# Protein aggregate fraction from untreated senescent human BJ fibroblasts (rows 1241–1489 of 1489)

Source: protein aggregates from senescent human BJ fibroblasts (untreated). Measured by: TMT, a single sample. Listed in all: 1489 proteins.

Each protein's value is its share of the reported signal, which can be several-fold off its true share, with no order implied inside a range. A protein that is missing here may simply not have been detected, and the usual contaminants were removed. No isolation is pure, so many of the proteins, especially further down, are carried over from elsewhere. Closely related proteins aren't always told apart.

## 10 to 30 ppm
EFTUD2 (116 kDa U5 small nuclear ribonucleoprotein component); EIF5 (Eukaryotic translation initiation factor 5); ENAH (Protein enabled homolog); EWSR1 (RNA-binding protein EWS); FLOT2 (Flotillin-2); KANK2 (KN motif and ankyrin repeat domain-containing protein 2); MRPL3 (Large ribosomal subunit protein uL3m); RAP2B (Ras-related protein Rap-2b); RBPMS (RNA-binding protein with multiple splicing); SNX2 (Sorting nexin-2).

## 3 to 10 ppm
ABHD14B (Putative protein-lysine deacylase ABHD14B); ACO1 (Cytoplasmic aconitate hydratase); ACP1 (Low molecular weight phosphotyrosine protein phosphatase); ADPGK (ADP-dependent glucokinase); AHCYL1 (S-adenosylhomocysteine hydrolase-like protein 1); AIMP2 (Aminoacyl tRNA synthase complex-interacting multifunctional protein 2); ANKRD13A (Ankyrin repeat domain-containing protein 13A); ANO10 (Anoctamin-10); AP3M1 (AP-3 complex subunit mu-1); ATP13A1 (Endoplasmic reticulum transmembrane helix translocase); ATP5MF (ATP synthase F(0) complex subunit f, mitochondrial); ATP5MG (ATP synthase F(0) complex subunit g, mitochondrial); ATP6AP1 (V-type proton ATPase subunit S1); ATP6V0A1 (V-type proton ATPase 116 kDa subunit a 1).
ATP6V0D1 (V-type proton ATPase subunit d 1); ATP6V1C1 (V-type proton ATPase subunit C 1); ATP6V1E1 (V-type proton ATPase subunit E 1); ATP6V1H (V-type proton ATPase subunit H); ATXN2L (Ataxin-2-like protein); CAPG (Macrophage-capping protein); CASP4 (Caspase-4); CD99 (CD99 antigen); CDV3 (Protein CDV3 homolog); CIAPIN1 (Anamorsin); COL5A2 (Collagen alpha-2(V) chain); COPE (Coatomer subunit epsilon); COX17 (Cytochrome c oxidase copper chaperone); CPPED1 (Serine/threonine-protein phosphatase CPPED1).
CSNK2A2 (Casein kinase II subunit alpha'); CTNNA2 (Catenin alpha-2); CYRIB (CYFIP-related Rac1 interactor B); CZIB (CXXC motif containing zinc binding protein); DAZAP1 (DAZ-associated protein 1); DDX19A (ATP-dependent RNA helicase DDX19A); DFFA (DNA fragmentation factor subunit alpha); DHRS1 (Dehydrogenase/reductase SDR family member 1); DOCK5 (Dedicator of cytokinesis protein 5); EDC4 (Enhancer of mRNA-decapping protein 4); EFHD1 (EF-hand domain-containing protein D1); EGFR (Epidermal growth factor receptor); EPS15L1 (Epidermal growth factor receptor substrate 15-like 1); ERH (Enhancer of rudimentary homolog).
FARSB (Phenylalanine--tRNA ligase beta subunit); FBLIM1 (Filamin-binding LIM protein 1); FBLN1 (Fibulin-1); FCHO2 (F-BAR domain only protein 2); FH (Fumarate hydratase, mitochondrial); FKBP4 (Peptidyl-prolyl cis-trans isomerase FKBP4); FUBP3 (Far upstream element-binding protein 3); FUCA1 (Tissue alpha-L-fucosidase); FXR2 (RNA-binding protein FXR2); GAA (Lysosomal alpha-glucosidase); GJA1 (Gap junction alpha-1 protein); GMPS (GMP synthase [glutamine-hydrolyzing]); GNL3 (Guanine nucleotide-binding protein-like 3); GOPC (Golgi-associated PDZ and coiled-coil motif-containing protein).
GOSR2 (Golgi SNAP receptor complex member 2); GOT1 (Aspartate aminotransferase, cytoplasmic); GSTT1 (Glutathione S-transferase theta-1); HACD3 (Very-long-chain (3R)-3-hydroxyacyl-CoA dehydratase 3); HEBP2 (Heme-binding protein 2); HERC4 (Probable E3 ubiquitin-protein ligase HERC4); HMGN1 (Non-histone chromosomal protein HMG-14); HMOX2 (Heme oxygenase 2); IARS2 (Isoleucine--tRNA ligase, mitochondrial); IDH1 (Isocitrate dehydrogenase [NADP] cytoplasmic); ISOC2 (Isochorismatase domain-containing protein 2); IST1 (IST1 homolog); ITGAE (Integrin alpha-E); LAMB1 (Laminin subunit beta-1).
LARS1 (Leucine--tRNA ligase, cytoplasmic); LMCD1 (LIM and cysteine-rich domains protein 1); LNPK (Endoplasmic reticulum junction formation protein lunapark); LOXL2 (Lysyl oxidase homolog 2); LPP (Lipoma-preferred partner); LSM12 (Protein LSM12); LSM7 (U6 snRNA-associated Sm-like protein LSm7); LYAR (Cell growth-regulating nucleolar protein); LYPLA2 (Acyl-protein thioesterase 2); MAP7D1 (MAP7 domain-containing protein 1); MMP14 (Matrix metalloproteinase-14); MOXD1 (DBH-like monooxygenase protein 1); MRPL11 (Large ribosomal subunit protein uL11m); MRPL19 (Large ribosomal subunit protein bL19m).
MRPL23 (Large ribosomal subunit protein uL23m); MRPL4 (Large ribosomal subunit protein uL4m); MRPL41 (Large ribosomal subunit protein mL41); MRPL43 (Large ribosomal subunit protein mL43); MRPS14 (Small ribosomal subunit protein uS14m); MRPS17 (Small ribosomal subunit protein uS17m); MRPS18A (Large ribosomal subunit protein mL66); MRPS28 (Small ribosomal subunit protein bS1m); MRPS31 (Small ribosomal subunit protein mS31); MRPS35 (Small ribosomal subunit protein mS35); MYBBP1A (Myb-binding protein 1A); MYCBP (c-Myc-binding protein); NAGK (N-acetyl-D-glucosamine kinase); NECAP1 (Adaptin ear-binding coat-associated protein 1).
NPLOC4 (Nuclear protein localization protein 4 homolog); NT5C2 (Cytosolic purine 5'-nucleotidase); NUMA1 (Nuclear mitotic apparatus protein 1); OCC1 (Overexpressed in colon carcinoma 1 protein); OSBPL8 (Oxysterol-binding protein-related protein 8); PAFAH1B1 (Platelet-activating factor acetylhydrolase IB subunit beta); PDHX (Pyruvate dehydrogenase protein X component, mitochondrial); PDXDC1 (Pyridoxal-dependent decarboxylase domain-containing protein 1); PEF1 (Peflin); PGM2 (Phosphopentomutase); PLAA (Phospholipase A-2-activating protein); PLD3 (5'-3' exonuclease PLD3); PNPO (Pyridoxine-5'-phosphate oxidase); PPP2CB (Serine/threonine-protein phosphatase 2A catalytic subunit beta isoform).
PPT1 (Palmitoyl-protein thioesterase 1); PRPF40A (Pre-mRNA-processing factor 40 homolog A); PSMA6 (Proteasome subunit alpha type-6); PSMD6 (26S proteasome non-ATPase regulatory subunit 6); PTGS1 (Prostaglandin G/H synthase 1); PTPA (Serine/threonine-protein phosphatase 2A activator); Q6ZSR9 (Uncharacterized protein FLJ45252); RAB11FIP5 (Rab11 family-interacting protein 5); RAB34 (Ras-related protein Rab-34); RBM4 (RNA-binding protein 4); RECQL (ATP-dependent DNA helicase Q1); RETSAT (All-trans-retinol 13,14-reductase); RMDN1 (Regulator of microtubule dynamics protein 1); RPRD1B (Regulation of nuclear pre-mRNA domain-containing protein 1B).
SACM1L (Phosphatidylinositol-3-phosphatase SAC1); SARNP (SAP domain-containing ribonucleoprotein); SERPINE1 (Plasminogen activator inhibitor 1); SETD3 (Actin-histidine N-methyltransferase); SF3B1 (Splicing factor 3B subunit 1); SF3B3 (Splicing factor 3B subunit 3); SH3BP4 (SH3 domain-binding protein 4); SIRPA (Tyrosine-protein phosphatase non-receptor type substrate 1); SLC16A1 (Monocarboxylate transporter 1); SLC2A1 (Solute carrier family 2, facilitated glucose transporter member 1); SLTM (SAFB-like transcription modulator); SMS (Spermine synthase); SNAP23 (Synaptosomal-associated protein 23); SNRPA1 (U2 small nuclear ribonucleoprotein A').
SNX12 (Sorting nexin-12); SRP19 (Signal recognition particle 19 kDa protein); STOML2 (Stomatin-like protein 2, mitochondrial); SUGT1 (Protein SGT1 homolog); SULF1 (Extracellular sulfatase Sulf-1); SYAP1 (Synapse-associated protein 1); TBCB (Tubulin-folding cofactor B); TGOLN2 (Trans-Golgi network integral membrane protein 2); TIMM50 (Mitochondrial import inner membrane translocase subunit TIM50); TOM1L2 (TOM1-like protein 2); TOR1AIP2 (Torsin-1A-interacting protein 2); TRAPPC3 (Trafficking protein particle complex subunit 3); TRIP6 (Thyroid receptor-interacting protein 6); TUBG1 (Tubulin gamma-1 chain).
TXLNA (Alpha-taxilin); UBFD1 (Ubiquitin domain-containing protein UBFD1); UBLCP1 (Ubiquitin-like domain-containing CTD phosphatase 1); UBQLN1 (Ubiquilin-1); UBR4 (E3 ubiquitin-protein ligase UBR4); UFL1 (E3 UFM1-protein ligase 1); UPF1 (Regulator of nonsense transcripts 1); VBP1 (Prefoldin subunit 3); VTA1 (Vacuolar protein sorting-associated protein VTA1 homolog).

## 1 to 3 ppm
ABCF1 (ATP-binding cassette sub-family F member 1); ABI1 (Abl interactor 1); ABRACL (Costars family protein ABRACL); AP1S1 (AP-1 complex subunit sigma-1A); ATP6V1G1 (V-type proton ATPase subunit G 1); ATXN2 (Ataxin-2); BPNT1 (3'(2'),5'-bisphosphate nucleotidase 1); COLGALT1 (Procollagen galactosyltransferase 1); DPP7 (Dipeptidyl peptidase 2); ENG (Endoglin); GART (Trifunctional purine biosynthetic protein adenosine-3); GATD3B (Putative glutamine amidotransferase-like class 1 domain-containing protein 3B, mitochondrial); GRAMD2B (GRAM domain-containing protein 2B).
GULP1 (PTB domain-containing engulfment adapter protein 1); HDGFL2 (Hepatoma-derived growth factor-related protein 2); L1CAM (Neural cell adhesion molecule L1); LAMB2 (Laminin subunit beta-2); METAP2 (Methionine aminopeptidase 2); MRPL21 (Large ribosomal subunit protein bL21m); MRPL38 (Large ribosomal subunit protein mL38); MRPL46 (Large ribosomal subunit protein mL46); MRPL53 (Large ribosomal subunit protein mL53); NUMBL (Numb-like protein); PELO (Protein pelota homolog); PIGS (GPI-anchor transamidase component PIGS); PIN1 (Peptidyl-prolyl cis-trans isomerase NIMA-interacting 1).
PIP4K2C (Phosphatidylinositol 5-phosphate 4-kinase type-2 gamma); PLPBP (Pyridoxal phosphate homeostasis protein); PRRC2A (Protein PRRC2A); PSMD12 (26S proteasome non-ATPase regulatory subunit 12); PURA (Transcriptional activator protein Pur-alpha); PXDN (Peroxidasin homolog); RPL37 (Large ribosomal subunit protein eL37); RRP12 (RRP12-like protein); SAP18 (Histone deacetylase complex subunit SAP18); SDCBP (Syntenin-1); SDF2L1 (Stromal cell-derived factor 2-like protein 1); SEC24A (Protein transport protein Sec24A); SF1 (Splicing factor 1).
SF3B2 (Splicing factor 3B subunit 2); SPATS2L (SPATS2-like protein); SPECC1L (Cytospin-A); TCIRG1 (V-type proton ATPase 116 kDa subunit a 3); TEP1 (Telomerase protein component 1); TJP1 (Tight junction protein 1); TOM1 (Target of Myb1 membrane trafficking protein); UBA3 (NEDD8-activating enzyme E1 catalytic subunit); UBE2I (SUMO-conjugating enzyme UBC9); UQCRC1 (Cytochrome b-c1 complex subunit 1, mitochondrial); UROD (Uroporphyrinogen decarboxylase); WDR11 (WD repeat-containing protein 11).

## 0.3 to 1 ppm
ABCF2 (ATP-binding cassette sub-family F member 2); ADAMTS1 (A disintegrin and metalloproteinase with thrombospondin motifs 1); ARSA (Arylsulfatase A); BANF1 (Barrier-to-autointegration factor); DDX20 (Probable ATP-dependent RNA helicase DDX20); DNMBP (Dynamin-binding protein); DYNC1LI2 (Cytoplasmic dynein 1 light intermediate chain 2); FABP5 (Fatty acid-binding protein 5); GPD2 (Glycerol-3-phosphate dehydrogenase, mitochondrial); HSPG2 (Basement membrane-specific heparan sulfate proteoglycan core protein).
MICALL1 (MICAL-like protein 1); MRPS18B (Small ribosomal subunit protein mS40); PEX19 (Peroxisomal biogenesis factor 19); PSMD3 (26S proteasome non-ATPase regulatory subunit 3); PURB (Transcriptional regulator protein Pur-beta); SLC9A1 (Sodium/hydrogen exchanger 1); SNX1 (Sorting nexin-1); STAMBPL1 (AMSH-like protease); TARS1 (Threonine--tRNA ligase 1, cytoplasmic); UBA2 (SUMO-activating enzyme subunit 2).
UBXN1 (UBX domain-containing protein 1).

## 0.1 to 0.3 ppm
CTBP1 (C-terminal-binding protein 1); GEMIN7 (Gem-associated protein 7); MRPL1 (Large ribosomal subunit protein uL1m); SUMF2 (Inactive C-alpha-formylglycine-generating enzyme 2).